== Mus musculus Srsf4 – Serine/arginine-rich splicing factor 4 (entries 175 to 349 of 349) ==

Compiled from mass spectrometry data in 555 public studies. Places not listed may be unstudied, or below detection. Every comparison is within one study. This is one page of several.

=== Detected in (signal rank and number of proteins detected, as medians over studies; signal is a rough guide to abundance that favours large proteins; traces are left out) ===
- late 1-cell embryo | no. 2100 of 5200 (2 studies, 590 to 3600)
- skin | no. 2200 of 5500 (2 studies, 1700 to 2700)
- MII oocytes | no. 2100 of 5200 (2 studies, 680 to 3600)
- muscle | no. 1800 of 3500 (1 study)
- kidney | no. 2300 of 5800 (17 studies, middle half 1600 to 2900)
- hippocampus | no. 2100 of 4900 (25 studies, middle half 1500 to 2700)
- mesangial cells | no. 1800 of 3500 (1 study)
- embryonic stem cells | no. 2100 of 5100 (22 studies, middle half 1300 to 3000)
- Purkinje cells | no. 1500 of 2600 (1 study)
- cerebral cortex | no. 2300 of 5600 (12 studies, middle half 1600 to 2600)
- dorsal root ganglion | no. 2500 of 6600 (2 studies, 1900 to 3000)
- bone marrow-derived dendritic cells (Mus musculus with Murine coronavirus) | no. 1600 of 2600 (1 study)
- right ventricle | no. 2200 of 4900 (3 studies, 2000 to 3100)
- bone marrow-derived dendritic cells | no. 1600 of 2600 (1 study)
- bone marrow | no. 2700 of 7600 (2 studies, 1500 to 3800)
- left ventricle | no. 2100 of 4800 (3 studies, 2000 to 2200)
- embryonic fibroblasts | no. 2500 of 6500 (15 studies, middle half 2000 to 2900)
- Hoxb8-derived macrophages | no. 2200 of 5100 (2 studies, 1500 to 3000)
- adipose tissue | no. 2500 of 6500 (1 study)
- cancer-associated fibroblasts | no. 2300 of 5500 (1 study)
- subcutaneous adipose tissue | no. 2500 of 6200 (2 studies, 1400 to 3600)
- spleen T cells | no. 1800 of 3300 (1 study)
- bone marrow neutrophils | no. 2000 of 3800 (2 studies, 1800 to 2200)
- hypothalamus | no. 2500 of 6300 (5 studies, 1300 to 3500)
- Th17 cells | no. 2500 of 6000 (1 study)
- intestinal organoids | no. 2300 of 5300 (2 studies, 2300 to 2400)
- posterior presomitic mesoderm | no. 2800 of 7400 (1 study)
- right atrium | no. 2400 of 5500 (2 studies, 1400 to 3400)
- lens fiber cells | no. 1600 of 2300 (1 study)
- Pfa1 embryonic fibroblasts | no. 1700 of 2800 (1 study)
- Hoxb8-derived neutrophils | no. 2100 of 3900 (1 study)
- T-cell blasts | no. 2200 of 4100 (1 study)
- kidney medullary cells | no. 2200 of 4200 (1 study)
- heart | no. 2200 of 4400 (15 studies, middle half 1700 to 2500)
- Hoxb8 progenitor cells | no. 2400 of 4800 (1 study)
- cortical cultures (Mus musculus with Human alphaherpesvirus 1) | no. 2200 of 4100 (1 study)
- Ba/F3 cells | no. 2700 of 5700 (1 study)
- anterior presomitic mesoderm | no. 3100 of 7500 (1 study)
- skin fibroblasts | no. 2600 of 5400 (1 study)
- primary hepatocytes | no. 2500 of 4900 (2 studies, 1700 to 3400)
- left atrium | no. 2600 of 5300 (2 studies, 1800 to 3500)
- cortical cultures | no. 2400 of 4200 (1 study)
- head | no. 2800 of 5800 (1 study)
- B16 cells | no. 2800 of 5600 (1 study)
- corpus callosum | no. 2700 of 5100 (2 studies, 2300 to 3100)
- colon epithelial cells | no. 2600 of 4700 (5 studies, 1200 to 3200)
- nucleus pulposus | no. 2500 of 4300 (1 study)
- somites | no. 3300 of 7500 (1 study)
- AML12 cells | no. 2900 of 5800 (2 studies, 2400 to 3400)
- cecum | no. 2500 of 4200 (1 study)
- E0771 cells | no. 3000 of 6000 (1 study)
- CGR8 cells | no. 3100 of 6000 (1 study)
- glomeruli | no. 3900 of 9700 (1 study)
- back skin | no. 2400 of 3600 (1 study)
- KP-1 cells | no. 2400 of 3600 (1 study)
- fetal liver HSPCs | no. 2500 of 3800 (1 study)
- hippocampal neurons | no. 3500 of 7300 (2 studies, 2700 to 4400)
- lung fibroblasts | no. 3500 of 7100 (1 study)
- gonadal white adipocytes | no. 3700 of 7600 (1 study)
- AML cells | no. 3200 of 5600 (1 study)
- brown adipose tissue | no. 3000 of 4700 (7 studies, 1600 to 3600)
- Hepa 1-6 cells | no. 3500 of 6100 (2 studies, 2900 to 4000)
- immortalized macrophages | no. 3100 of 4900 (1 study)
- nucleus accumbens | no. 3300 of 5400 (1 study)
- pancreatic islets | no. 3500 of 5900 (5 studies, 1400 to 3900)
- iKras PDAC cells | no. 3400 of 5100 (1 study)
- distal colon | no. 3700 of 6000 (1 study)
- proximal colon | no. 3700 of 5900 (1 study)
- gastruloids | no. 3400 of 5000 (1 study)
- preosteoclasts | no. 3700 of 5600 (1 study)
- ileum | no. 3900 of 6100 (1 study)
- pelvis | no. 3900 of 6100 (1 study)
- femur | no. 4000 of 6200 (1 study)
- forearm bone | no. 4100 of 6400 (1 study)
- podocytes | no. 4400 of 7400 (1 study)
- primary myoblasts | no. 4000 of 6000 (1 study)
- epididymal white adipose tissue | no. 4200 of 6200 (3 studies, 3300 to 4900)

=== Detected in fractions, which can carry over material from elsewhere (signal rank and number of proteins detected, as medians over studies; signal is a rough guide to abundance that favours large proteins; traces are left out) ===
- liver, nucleus | no. 48 of 2800 (1 study)
- brain, nucleus | no. 60 of 3100 (1 study)
- forebrain excitatory neurons, nucleus | no. 110 of 2100 (1 study)
- retina, membranes | no. 170 of 4200 (1 study)
- liver, pericentric heterochromatin | no. 140 of 2100 (1 study)
- brain, RNA-bound proteins (XRNAX) | no. 77 of 670 (1 study)
- bone marrow, membranes | no. 370 of 8500 (1 study)
- embryonic stem cells, chromatin | no. 360 of 4900 (2 studies, 340 to 370)
- retina outer nuclear layer, outer nuclear layer | no. 330 of 3200 (1 study)
- cerebral cortex, cytosol | no. 540 of 8200 (1 study)
- hippocampus, cytosol | no. 680 of 7800 (1 study)
- tail tendon, soluble fraction | no. 390 of 2600 (1 study)
- induced regulatory T cells, cell surface | no. 370 of 2400 (1 study)
- pachytene/diplotene/diakinesis spermatocytes, chromatin | no. 400 of 2000 (1 study)
- pluripotent stem cells, chromatin | no. 680 of 5600 (1 study)
- bone marrow neutrophils, neutrophil extracellular traps | no. 650 of 4600 (1 study)
- leptotene/zygotene spermatocytes, chromatin | no. 460 of 1700 (1 study)
- liver, post-nuclear supernatant | no. 830 of 3800 (1 study)
- bone marrow neutrophils, neutrophil extracellular traps (Mus musculus with SFTS virus) | no. 880 of 4200 (1 study)
- C2C12 cells, nucleus | no. 1000 of 5800 (1 study)
- embryonic stem cells, nucleus | no. 1000 of 4900 (2 studies, 810 to 1200)
- early differentiated embryonic stem cells, chromatin | no. 1000 of 4200 (1 study)
- brain microvessels, microvascular fragments | no. 2100 of 9100 (1 study)
- liver, nuclear extract | no. 1800 of 6500 (1 study)
- bone marrow, cytoplasm | no. 2000 of 7300 (1 study)
- liver, cytoplasm | no. 2000 of 6600 (1 study)

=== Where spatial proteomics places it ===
- nucleus | liver

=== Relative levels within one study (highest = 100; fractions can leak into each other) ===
- glomerular endothelial cells 100, mesangial cells 72, podocytes 30
- liver nucleus 100, brain nucleus 99, liver pericentric heterochromatin 47, brain pericentric heterochromatin 2
- microglia 100, cultured microglia 21, BV-2 cells 8
- brain 100, kidney 73, liver 53
- kidney 100, liver 94, small intestine 78, brain 56, down to skeletal muscle 26
- cerebellum 100, olfactory bulb 61, frontal cortex 45, tectum 43, down to striatum 39

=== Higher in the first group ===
- mouse brain endothelial bEnd.3 cells | 5 uM corticosterone (24 h) vs medium control | 3.4× (n=5)
- C2C12 mouse myotubes | sorafenib vs DMSO | 5.3× (n=3)
- NP-40 soluble fraction of left ventricles of 14-17 week old mice | Rbm20 R636Q knock-in vs wild type | 1.4× (n=6)
- cytoplasmic fraction of livers from 3-month-old C57BL/6 mice | hepatocyte-specific Atg7 knockout vs control | 2.7×
- cytoplasmic fraction of livers from 3-month-old C57BL/6 mice | hepatocyte Atg7 knockout with p62 S351A vs control | 2.5×
- cultured NG2-positive pericytes from mouse skin | siRNA knockdown vs negative control siRNA | 1.6× (n=3)
- mouse RAW 264.7 macrophage cells | LPS (24 h) vs untreated | 2.3× (n=3)

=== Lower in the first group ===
- primary B cells from mouse lymph nodes, activated in culture | LPS + IL-4 stimulation vs naive | 1.9× (n=3)
- B cells purified from lymph nodes of adult C57BL/6 mice | anti-IgM + IL-4 (40 h) vs naive | 1.5× (n=3)
- sorted CD45-intermediate B220-intermediate IgM-negative pro- and pre-B cell precursors from bone marrow of mice | leukemia with heterozygous mutant IL7R vs control pro/pre-B cells | 1.7× (n=3)
- sorted CD45-intermediate B220-intermediate IgM-negative pro- and pre-B cell precursors from bone marrow of mice | leukemia with homozygous mutant IL7R vs control pro/pre-B cells | 1.7× (n=3)
- primary CD4+ T cells from mice transduced with an empty vector | CD3/CD28 activation for 48 h vs non-stimulated, empty vector | 1.5× (n=4)
- CD8+ T cells from wild-type mice | CD3/CD28 stimulation for 48 h vs not stimulated, Foxk1 knockout | 1.7× (n=4)
- EpCAM+ colonic epithelial cells sorted from distal colon of C57BL/6 mice | wild-type C. rodentium-attached cells (6 dpi) vs uninfected | 1.6× (n=3)
- EpCAM+ colonic epithelial cells sorted from distal colon of C57BL/6 mice | CRM12 C. rodentium-attached cells (6 dpi) vs uninfected | 1.6× (n=3)
- mouse embryonic fibroblasts and early iPSC colonies during reprogramming with Yamanaka factors | day 3 vs day 0 of reprogramming, CYLD-deficient | 1.6× (n=3)
- mouse EPP2 pancreatic cancer cells with doxycycline-induced Cas9 | Elp3 knockout vs control, both with 50 nM rapamycin | 1.5× (n=5)
- cytoplasmic fraction of livers from 3-month-old C57BL/6 mice | p62 T352A knock-in vs p62 wild type, both with hepatocyte Atg7 knockout | 2.2×
- quiescent primary lung fibroblasts from mice, grown to confluence in culture | 32 °C vs 37 °C, both in 350 mOsm/l medium | 1.3× (n=2)
- matrix vesicles isolated from extracellular matrix of MC3T3-E1 mouse osteoblast cultures | day 21 vs day 7 of osteogenic differentiation | 1.8× (n=3)
- mouse NIH-3T3 fibroblasts | valinomycin with oleic acid vs valinomycin alone | 1.8× (n=3)
- oocytes isolated from mouse ovaries | postnatal day 5 vs day 2 | 1.6× (n=6)
- oocytes isolated from mouse ovaries | postnatal day 15 vs day 10 | 1.7× (n=6)
- primary hepatocytes isolated from liver of adult male C57BL/6NTac mice and 2D-cultured vs liver of adult male C57BL/6NTac mice | 24 h 2D culture of primary hepatocytes vs whole liver | 2.4× (n=8)

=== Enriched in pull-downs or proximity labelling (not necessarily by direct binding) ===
- brain tissue of wild-type and R6/2 Huntington's disease model mice, co-immunoprecipitation | anti-RBM5 mouse antibody pull-down vs no-antibody control, wild type | quantified only in WT RBM5 mouse Ab (n=4)
- brain tissue of wild-type and R6/2 Huntington's disease model mice, co-immunoprecipitation | anti-RBM5 rabbit antibody pull-down vs no-antibody control, wild type | quantified only in WT RBM5 rabbit Ab (n=4)
- RNA-bound peptides from brain cells of 12-week-old wild-type and R6/2 Huntington's disease model mice | UV cross-linked vs non-cross-linked, wild type | 60× (n=5)
- immunoprecipitates from brain hemispheres of newborn (P0) mice | anti-MYT1L pull-down vs IgG control, in wild-type mice | 3.5× (n=3)
- immunoprecipitates from brain hemispheres of newborn (P0) mice | anti-MYT1L pull-down vs IgG control, in heterozygous Myt1l mutant mice | 3.3× (n=3)
- BioID streptavidin pull-downs from cultured mouse cortical neurons | MECP2 BioID pull-down vs luciferase BioID control | 2.2× (n=3)
- affinity pull-downs from cultured mouse cells | FUS pull-down vs control pull-down | 4.6× (n=4)
- EU-RNA click-chemistry pull-downs from mouse embryonic stem cells | EU-labelled vs no-EU control, 2 h of NANOG degradation | 2.8× (n=3)
- EU-RNA click-chemistry pull-downs from mouse embryonic stem cells | EU-labelled vs no-EU control, 6 h of NANOG degradation | 2.7× (n=3)
- anti-GR chromatin pull-downs from liver of mice on a low-fat diet vs anti-IgG chromatin pull-downs from liver of mice on a low-fat diet | GR ChIP vs IgG ChIP, low-fat diet | 3.5× (n=3)
- anti-GR chromatin pull-downs from liver of mice on a high-fat diet vs anti-IgG chromatin pull-downs from liver of mice on a high-fat diet | GR ChIP vs IgG ChIP, high-fat diet | 3.9× (n=3)
- ChIP pull-downs of crosslinked chromatin from mouse liver | TRF2 ChIP vs IgG ChIP | 8.4× (n=4)
- RIME antibody pull-downs from mouse Neuro-2a cells | anti-ARGLU1 pull-down vs IgG, both vehicle-treated | quantified only in ARGLU1 vehicle (n=2)
- lysates of differentiated mouse Neuro-2a cells | TRAK RNA probe pull-down vs FLUC RNA probe pull-down | 2.7× (n=4)
- co-immunoprecipitations from mouse N2A cells expressing HA-tagged human SFPQ variants or empty vector | wild-type SFPQ pull-down vs empty vector | 2.3× (n=4)
- co-immunoprecipitations from mouse N2A cells expressing HA-tagged human SFPQ variants or empty vector | altSFPQ pull-down vs empty vector | 2.1× (n=4)
- RNA pull-downs from nuclear extract of mouse NSC-34 cells | Malat1 fragment 4 pull-down vs control RNA pull-down | 2.1× (n=2)
- immunoprecipitates from mouse olfactory bulb extract | anti-α1 IP vs anti-Gria2/3 control IP | 4.1× (n=4)
- anti-FLAG pull-downs from culture supernatant of mouse SIM-A9 microglial cells with doxycycline-induced HMGB1 expression | p3xFlag-HMGB1 pull-down vs non-tagged HMGB1 control, both LPS-treated | 2.2× (n=3)

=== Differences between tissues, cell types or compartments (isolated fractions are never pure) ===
- Mus musculus brain | pericentric heterochromatin vs whole nuclei, brain | 64× lower (n=3)
- Mus musculus | brain capillary fraction vs whole brain lysate | 2.6× higher (n=4)
- Mus musculus | isolated brain endothelial cells vs full brain tissue | 2.2× higher (n=4)
- Mus musculus | cerebellum vs frontal cortex | 2× higher (n=8)
- Mus musculus | dentate gyrus granule cells vs CA pyramidal cells | 1.5× higher (n=2)
- Mus musculus | dorsal spinal cord vs dorsal root ganglia | 1.6× lower (n=6)
- Mus musculus | kidney vs brain | 1.4× lower (n=2)
- Mus musculus | liver vs brain | 1.9× lower (n=2)
- Mus musculus nuclear extract | lung vs liver, ZT7 | 2× lower (n=3)
- Mus musculus | podocytes vs endothelial cells | 3.3× lower (n=5)
- Mus musculus | outer nuclear layer vs photoreceptor segments, in control mice | 10× higher (n=6)
- Mus musculus T-cell blasts | TIS vs parental cell lysate | quantified only in CD8 T cells (n=3)

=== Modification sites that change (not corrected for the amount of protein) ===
- S112 phosphorylation (Q8VE97): mouse Ba/F3 pro-B cells expressing JAK2 | ruxolitinib and EPO vs EPO alone, wild-type JAK2 | 2.1× lower (n=4)
- S270 phosphorylation (Q8VE97): mouse 3T3-L1 adipocytes differentiated in culture | dexamethasone vs untreated, both unstimulated | 3.8× higher (n=4)
- S291+S293 phosphorylation (Q8VE97): cortex of 4-6 week-old mice | TrkC D240A;D242A knock-in vs wild type | 2.3× lower (n=4)
- S291+S297 phosphorylation (Q8VE97): cortex of 4-6 week-old mice | TrkC D240A;D242A knock-in vs wild type | 1.6× lower (n=4)
- S401 phosphorylation (Q8VE97): cortex of 4-6 week-old mice | TrkC D240A;D242A knock-in vs wild type | 1.4× lower (n=4)
- S403 phosphorylation (Q8VE97): mouse Ba/F3 pro-B cells expressing JAK2 | JAK2 V617F vs wild-type JAK2, both untreated | quantified only in WT untreated (n=4)
- S403 phosphorylation (Q8VE97): mouse Ba/F3 pro-B cells expressing JAK2 | EPO vs untreated, wild-type JAK2 | quantified only in WT untreated (n=4)
- S407 phosphorylation (Q8VE97): cortex of 4-6 week-old mice | TrkC D240A;D242A knock-in vs wild type | 1.9× lower (n=4)
- S453 and/or S455 and/or S457 phosphorylation (Q8VE97): mouse 3T3-L1 adipocytes differentiated in culture | chronic insulin vs untreated, both insulin-stimulated | 1.5× higher (n=4)
- S455 phosphorylation (Q8VE97): cortex of 4-6 week-old mice | TrkC D240A;D242A knock-in vs wild type | 2.5× lower (n=4)